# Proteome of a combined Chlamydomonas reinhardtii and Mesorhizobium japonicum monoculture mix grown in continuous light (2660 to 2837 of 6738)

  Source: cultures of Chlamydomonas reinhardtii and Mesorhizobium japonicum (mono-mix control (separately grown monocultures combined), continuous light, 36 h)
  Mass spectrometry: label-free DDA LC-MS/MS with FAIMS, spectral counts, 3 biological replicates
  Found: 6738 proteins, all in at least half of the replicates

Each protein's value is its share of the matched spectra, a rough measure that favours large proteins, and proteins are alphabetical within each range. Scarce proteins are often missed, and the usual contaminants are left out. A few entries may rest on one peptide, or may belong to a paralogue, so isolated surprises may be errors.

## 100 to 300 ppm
  Uncharacterized protein (CHLRE_10g425700v5)
  Uncharacterized protein (CHLRE_11g467749v5)
  Protein SGT1 homolog (CHLRE_12g513600v5)
  Mandelate racemase/muconate lactonizing enzyme C-terminal domain-containing protein (CHLRE_16g659050v5)
  Dynein-1-beta heavy chain, flagellar inner arm I1 complex (DHC10)
  alpha/beta hydrolase (WP_010910603.1) from Mesorhizobium japonicum

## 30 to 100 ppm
  Chorismate synthase (aroC) from Mesorhizobium japonicum
  Acid phosphatase (CHLRE_01g002050v5) from Chlamydomonas reinhardtii
  NEDD8-activating enzyme E1 regulatory subunit (CHLRE_01g002350v5) from Chlamydomonas reinhardtii
  peptidylprolyl isomerase (CHLRE_01g017200v5) from Chlamydomonas reinhardtii
  Uncharacterized protein (CHLRE_01g025400v5) from Chlamydomonas reinhardtii
  Alpha-galactosidase (CHLRE_01g026250v5) from Chlamydomonas reinhardtii
  RRM domain-containing protein (CHLRE_01g038650v5) from Chlamydomonas reinhardtii
  ARID domain-containing protein (CHLRE_01g048850v5) from Chlamydomonas reinhardtii
  Methyltransferase domain-containing protein (CHLRE_01g051000v5) from Chlamydomonas reinhardtii
  Histone deacetylase complex subunit SAP30 Sin3 binding domain-containing protein (CHLRE_01g051450v5) from Chlamydomonas reinhardtii
  CobW C-terminal domain-containing protein (CHLRE_01g052000v5) from Chlamydomonas reinhardtii
  R3H domain-containing protein (CHLRE_01g068742v5) from Chlamydomonas reinhardtii
  Uncharacterized protein (CHLRE_02g077401v5) from Chlamydomonas reinhardtii
  Adenylate kinase isoenzyme 6 homolog (CHLRE_02g081550v5) from Chlamydomonas reinhardtii
  Uncharacterized protein (CHLRE_02g082450v5) from Chlamydomonas reinhardtii
  Uncharacterized protein (CHLRE_02g086100v5) from Chlamydomonas reinhardtii
  Structural maintenance of chromosomes protein (CHLRE_02g086650v5) from Chlamydomonas reinhardtii
  SBP-type domain-containing protein (CHLRE_02g112750v5) from Chlamydomonas reinhardtii
  Uncharacterized protein (CHLRE_02g119000v5) from Chlamydomonas reinhardtii
  Nicotinate-nucleotide pyrophosphorylase [carboxylating] (CHLRE_02g141200v5) from Chlamydomonas reinhardtii
  CRAL-TRIO domain-containing protein (CHLRE_02g147800v5) from Chlamydomonas reinhardtii
  Peptidase M50 domain-containing protein (CHLRE_03g144164v5) from Chlamydomonas reinhardtii
  Uncharacterized protein (CHLRE_03g145247v5) from Chlamydomonas reinhardtii
  AB hydrolase-1 domain-containing protein (CHLRE_03g152800v5) from Chlamydomonas reinhardtii
  Calcineurin-like phosphoesterase domain-containing protein (CHLRE_03g152900v5) from Chlamydomonas reinhardtii
  Uncharacterized protein (CHLRE_03g163700v5) from Chlamydomonas reinhardtii
  pyruvate decarboxylase (CHLRE_03g165700v5) from Chlamydomonas reinhardtii
  Glycoside hydrolase (CHLRE_03g171050v5) from Chlamydomonas reinhardtii
  DNA polymerase epsilon catalytic subunit (CHLRE_03g179961v5) from Chlamydomonas reinhardtii
  PDZ domain-containing protein (CHLRE_03g180650v5) from Chlamydomonas reinhardtii
  NAD(P)-binding domain-containing protein (CHLRE_03g181250v5) from Chlamydomonas reinhardtii
  Plastid lipid-associated protein/fibrillin conserved domain-containing protein (CHLRE_03g188650v5) from Chlamydomonas reinhardtii
  Plastid lipid-associated protein/fibrillin conserved domain-containing protein (CHLRE_03g189300v5) from Chlamydomonas reinhardtii
  DNA repair protein RAD50 (CHLRE_03g192550v5) from Chlamydomonas reinhardtii
  Uncharacterized protein (CHLRE_03g195750v5) from Chlamydomonas reinhardtii
  U3 small nucleolar RNA-associated protein 15 C-terminal domain-containing protein (CHLRE_03g196850v5) from Chlamydomonas reinhardtii
  Uncharacterized protein (CHLRE_03g199950v5) from Chlamydomonas reinhardtii
  Mitochondrial NADH:ubiquinone oxidoreductase 13 kDa subunit (CHLRE_03g204650v5) from Chlamydomonas reinhardtii
  Uncharacterized protein (CHLRE_03g206550v5) from Chlamydomonas reinhardtii
  non-specific serine/threonine protein kinase (CHLRE_04g211600v5) from Chlamydomonas reinhardtii
  Subunit of the ESCRT-III complex (CHLRE_04g213450v5) from Chlamydomonas reinhardtii
  Thiol methyltransferase 2 (CHLRE_04g215600v5) from Chlamydomonas reinhardtii
  50S ribosomal protein L35 (CHLRE_04g217932v5) from Chlamydomonas reinhardtii
  PPM-type phosphatase domain-containing protein (CHLRE_04g229494v5) from Chlamydomonas reinhardtii
  CobW C-terminal domain-containing protein (CHLRE_05g234652v5) from Chlamydomonas reinhardtii
  tryptophan--tRNA ligase (CHLRE_05g238322v5) from Chlamydomonas reinhardtii
  Uncharacterized protein (CHLRE_06g250950v5) from Chlamydomonas reinhardtii
  E3 ubiquitin-protein ligase listerin (CHLRE_06g252100v5) from Chlamydomonas reinhardtii
  Aldose 1-epimerase (CHLRE_06g262050v5) from Chlamydomonas reinhardtii
  Uncharacterized protein (CHLRE_06g267600v5) from Chlamydomonas reinhardtii
  Uncharacterized protein (CHLRE_06g271950v5) from Chlamydomonas reinhardtii
  DUF7912 domain-containing protein (CHLRE_06g290150v5) from Chlamydomonas reinhardtii
  CH-like domain-containing protein (CHLRE_06g290900v5) from Chlamydomonas reinhardtii
  Serine/threonine-protein phosphatase (CHLRE_06g292550v5) from Chlamydomonas reinhardtii
  Dienelactone hydrolase domain-containing protein (CHLRE_06g294000v5) from Chlamydomonas reinhardtii
  non-specific serine/threonine protein kinase (CHLRE_06g302800v5) from Chlamydomonas reinhardtii
  Fe-S metabolism associated domain-containing protein (CHLRE_06g309717v5) from Chlamydomonas reinhardtii
  Uncharacterized protein (CHLRE_06g311450v5) from Chlamydomonas reinhardtii
  Uncharacterized protein (CHLRE_07g322950v5) from Chlamydomonas reinhardtii
  ENT domain-containing protein (CHLRE_07g328050v5) from Chlamydomonas reinhardtii
  Cationic amino acid transporter C-terminal domain-containing protein (CHLRE_07g329050v5) from Chlamydomonas reinhardtii
  Uncharacterized protein (CHLRE_07g336050v5) from Chlamydomonas reinhardtii
  ER membrane protein complex subunit 4 (CHLRE_07g351700v5) from Chlamydomonas reinhardtii
  Uncharacterized protein (CHLRE_08g358556v5) from Chlamydomonas reinhardtii
  Nucleoside phosphorylase domain-containing protein (CHLRE_08g363300v5) from Chlamydomonas reinhardtii
  Alpha-glucan water dikinase phosphohistidine-like domain-containing protein (CHLRE_08g363874v5) from Chlamydomonas reinhardtii
  Uncharacterized protein (CHLRE_08g367100v5) from Chlamydomonas reinhardtii
  Ribophorin II (CHLRE_08g368450v5) from Chlamydomonas reinhardtii
  Nucleotide-diphospho-sugar transferase domain-containing protein (CHLRE_09g386744v5) from Chlamydomonas reinhardtii
  PH domain-containing protein (CHLRE_09g387550v5) from Chlamydomonas reinhardtii
  Uncharacterized protein (CHLRE_09g389986v5) from Chlamydomonas reinhardtii
  Uncharacterized protein (CHLRE_09g390282v5) from Chlamydomonas reinhardtii
  Uncharacterized protein (CHLRE_09g393506v5) from Chlamydomonas reinhardtii
  Uncharacterized protein (CHLRE_09g395800v5) from Chlamydomonas reinhardtii
  4-hydroxyphenylpyruvate dioxygenase (CHLRE_09g398993v5) from Chlamydomonas reinhardtii
  Coenzyme Q-binding protein COQ10 START domain-containing protein (CHLRE_09g400627v5) from Chlamydomonas reinhardtii
  Uncharacterized protein (CHLRE_09g401700v5) from Chlamydomonas reinhardtii
  Uncharacterized protein (CHLRE_09g403050v5) from Chlamydomonas reinhardtii
  Amine oxidase domain-containing protein (CHLRE_09g414850v5) from Chlamydomonas reinhardtii
  Kinesin-like protein (CHLRE_09g415450v5) from Chlamydomonas reinhardtii
  AD domain-containing protein (CHLRE_10g421850v5) from Chlamydomonas reinhardtii
  Uncharacterized protein (CHLRE_10g430000v5) from Chlamydomonas reinhardtii
  IST1-like protein (CHLRE_10g435400v5) from Chlamydomonas reinhardtii
  Uncharacterized protein (CHLRE_10g452350v5) from Chlamydomonas reinhardtii
  peptide-methionine (S)-S-oxide reductase (CHLRE_10g464850v5) from Chlamydomonas reinhardtii
  peptidylprolyl isomerase (CHLRE_10g466850v5) from Chlamydomonas reinhardtii
  Uncharacterized protein (CHLRE_11g467617v5) from Chlamydomonas reinhardtii
  FAD-binding domain-containing protein (CHLRE_11g468350v5) from Chlamydomonas reinhardtii
  Intraflagellar transport protein 121 (CHLRE_11g475000v5) from Chlamydomonas reinhardtii
  Uncharacterized protein (CHLRE_11g482900v5) from Chlamydomonas reinhardtii
  Uncharacterized protein (CHLRE_12g485850v5) from Chlamydomonas reinhardtii
  J domain-containing protein (CHLRE_12g488500v5) from Chlamydomonas reinhardtii
  Uncharacterized protein (CHLRE_12g498150v5) from Chlamydomonas reinhardtii
  RRM domain-containing protein (CHLRE_12g499750v5) from Chlamydomonas reinhardtii
  2-C-methyl-D-erythritol 2,4-cyclodiphosphate synthase (CHLRE_12g503550v5) from Chlamydomonas reinhardtii
  Uncharacterized protein (CHLRE_12g507150v5) from Chlamydomonas reinhardtii
  Uncharacterized protein (CHLRE_12g507450v5) from Chlamydomonas reinhardtii
  Uncharacterized protein (CHLRE_12g510850v5) from Chlamydomonas reinhardtii
  Uncharacterized protein (CHLRE_12g510900v5) from Chlamydomonas reinhardtii
  Coiled-coil domain-containing protein 12 (CHLRE_12g518300v5) from Chlamydomonas reinhardtii
  phosphoribosylanthranilate isomerase (CHLRE_12g519000v5) from Chlamydomonas reinhardtii
  Paf1 complex component (CHLRE_12g520250v5) from Chlamydomonas reinhardtii
  Tubby C-terminal domain-containing protein (CHLRE_12g520650v5) from Chlamydomonas reinhardtii
  Holocytochrome c-type synthase (CHLRE_12g525700v5) from Chlamydomonas reinhardtii
  Uncharacterized protein (CHLRE_12g527550v5) from Chlamydomonas reinhardtii
  PUM-HD domain-containing protein (CHLRE_12g528950v5) from Chlamydomonas reinhardtii
  Cupin 2 conserved barrel domain-containing protein (CHLRE_12g537000v5) from Chlamydomonas reinhardtii
  Uncharacterized protein (CHLRE_12g537550v5) from Chlamydomonas reinhardtii
  DC-UbP/UBTD2 N-terminal domain-containing protein (CHLRE_12g538950v5) from Chlamydomonas reinhardtii
  protein-tyrosine-phosphatase (CHLRE_12g543900v5) from Chlamydomonas reinhardtii
  Fumarylacetoacetase-like C-terminal domain-containing protein (CHLRE_12g549450v5) from Chlamydomonas reinhardtii
  Uncharacterized protein (CHLRE_12g554850v5) from Chlamydomonas reinhardtii
  NADH:ubiquinone oxidoreductase B14 subunit (CHLRE_12g555250v5) from Chlamydomonas reinhardtii
  NADPH:adrenodoxin oxidoreductase, mitochondrial (CHLRE_13g562550v5) from Chlamydomonas reinhardtii
  Mitochondrial NADH:ubiquinone oxidoreductase 18 kDa subunit (CHLRE_13g568800v5) from Chlamydomonas reinhardtii
  CMP/dCMP-type deaminase domain-containing protein (CHLRE_13g570550v5) from Chlamydomonas reinhardtii
  Uncharacterized protein (CHLRE_14g609300v5) from Chlamydomonas reinhardtii
  Uncharacterized protein (CHLRE_14g613850v5) from Chlamydomonas reinhardtii
  Mitochondrial NADH:ubiquinone oxidoreductase 23 kDa subunit (CHLRE_14g617826v5) from Chlamydomonas reinhardtii
  MPBQ/MBSQ family SAM-binding methyltransferase profile domain-containing protein (CHLRE_14g625450v5) from Chlamydomonas reinhardtii
  Uncharacterized protein (CHLRE_16g651500v5) from Chlamydomonas reinhardtii
  Uncharacterized protein (CHLRE_16g655050v5) from Chlamydomonas reinhardtii
  Nudix hydrolase domain-containing protein (CHLRE_16g658075v5) from Chlamydomonas reinhardtii
  Uncharacterized protein (CHLRE_16g659900v5) from Chlamydomonas reinhardtii
  non-specific serine/threonine protein kinase (CHLRE_16g665600v5) from Chlamydomonas reinhardtii
  Nucleotide-diphospho-sugar transferase domain-containing protein (CHLRE_16g667700v5) from Chlamydomonas reinhardtii
  Peptidase C19 ubiquitin carboxyl-terminal hydrolase domain-containing protein (CHLRE_16g670850v5) from Chlamydomonas reinhardtii
  Kinesin motor domain-containing protein (CHLRE_16g672497v5) from Chlamydomonas reinhardtii
  RNA helicase (CHLRE_16g676400v5) from Chlamydomonas reinhardtii
  Enoyl reductase (ER) domain-containing protein (CHLRE_16g677950v5) from Chlamydomonas reinhardtii
  Translation initiation factor eIF2B subunit alpha (CHLRE_16g687518v5) from Chlamydomonas reinhardtii
  VWFA domain-containing protein (CHLRE_17g697334v5) from Chlamydomonas reinhardtii
  RRM domain-containing protein (CHLRE_17g707050v5) from Chlamydomonas reinhardtii
  Uncharacterized protein (CHLRE_17g718650v5) from Chlamydomonas reinhardtii
  Glutamate-rich WD repeat-containing protein 1 (CHLRE_17g724850v5) from Chlamydomonas reinhardtii
  Uncharacterized protein (CHLRE_17g725400v5) from Chlamydomonas reinhardtii
  MIF4G domain-containing protein (CHLRE_17g729250v5) from Chlamydomonas reinhardtii
  Pantothenate kinase (coaA) from Mesorhizobium japonicum
  Histidine ammonia-lyase (hutH) from Mesorhizobium japonicum
  tRNA-specific 2-thiouridylase MnmA (mnmA) from Mesorhizobium japonicum
  DNA mismatch repair protein MutL (mutL) from Mesorhizobium japonicum
  Ribosome-binding factor A (rbfA) from Mesorhizobium japonicum
  hypothetical protein (WP_010909065.1) from Mesorhizobium japonicum
  VOC family protein (WP_010909108.1) from Mesorhizobium japonicum
  aspartate aminotransferase family protein (WP_010909132.1) from Mesorhizobium japonicum
  extracellular solute-binding protein (WP_010909443.1) from Mesorhizobium japonicum
  xanthine dehydrogenase family protein subunit M (WP_010910531.1) from Mesorhizobium japonicum
  hydroxyacid dehydrogenase (WP_010910663.1) from Mesorhizobium japonicum
  membrane protein (WP_010911142.1) from Mesorhizobium japonicum
  ABC transporter ATP-binding protein (WP_010911383.1) from Mesorhizobium japonicum
  ABC transporter ATP-binding protein (WP_010911542.1) from Mesorhizobium japonicum
  D-alanyl-D-alanine carboxypeptidase (WP_010911789.1) from Mesorhizobium japonicum
  TonB family protein (WP_010912027.1) from Mesorhizobium japonicum
  malonyl-CoA synthase (WP_010912687.1) from Mesorhizobium japonicum
  VOC family protein (WP_010912741.1) from Mesorhizobium japonicum
  PAS domain-containing sensor histidine kinase (WP_010912936.1) from Mesorhizobium japonicum
  hypothetical protein (WP_010913089.1) from Mesorhizobium japonicum
  Mrp/NBP35 family ATP-binding protein (WP_010913197.1) from Mesorhizobium japonicum
  molybdopterin-synthase adenylyltransferase MoeB (WP_010913338.1) from Mesorhizobium japonicum
  response regulator (WP_010913468.1) from Mesorhizobium japonicum
  prolyl aminopeptidase (WP_010915133.1) from Mesorhizobium japonicum
  LysM peptidoglycan-binding domain-containing protein (WP_010915140.1) from Mesorhizobium japonicum
  UvrD-helicase domain-containing protein (WP_044548007.1) from Mesorhizobium japonicum
  hypothetical protein (WP_044548488.1) from Mesorhizobium japonicum
  methylmalonyl-CoA mutase (WP_044549788.1) from Mesorhizobium japonicum
  dihydroorotase (WP_044549827.1) from Mesorhizobium japonicum
  alpha/beta hydrolase (WP_044550352.1) from Mesorhizobium japonicum
  3D-(3,5/4)-trihydroxycyclohexane-1,2-dione acylhydrolase (decyclizing) (WP_044551101.1) from Mesorhizobium japonicum
  substrate-binding domain-containing protein (WP_044551107.1) from Mesorhizobium japonicum
  NAD(P)H-dependent oxidoreductase (WP_044551366.1) from Mesorhizobium japonicum
  hypothetical protein (WP_080511833.1) from Mesorhizobium japonicum
  urea ABC transporter substrate-binding protein (WP_244420714.1) from Mesorhizobium japonicum